# Homo sapiens FUT7 (Alpha-(1,3)-fucosyltransferase 7) [Q11130]

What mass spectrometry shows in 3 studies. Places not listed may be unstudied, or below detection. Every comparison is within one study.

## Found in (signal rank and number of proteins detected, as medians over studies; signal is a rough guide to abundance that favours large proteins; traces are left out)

• CD8+ CAR-T cells: no. 1800 of 6400 (1 study)

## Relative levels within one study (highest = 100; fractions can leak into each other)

• SUP-B15 cells 100, TMD5 cells 78, NALL-1 cells 56, COG-LL-394h cells 41, down to COG-LL-319h cells 10

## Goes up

• human iPSC-derived cardiomyocytes | day 60 vs day 5 of maturation, wild type | 8.2× (n=3)

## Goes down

• human iPSC-derived cardiomyocytes | day 60 vs day 5 of maturation, cTnC D65A mutant | quantified only in D65A day 5 (n=3)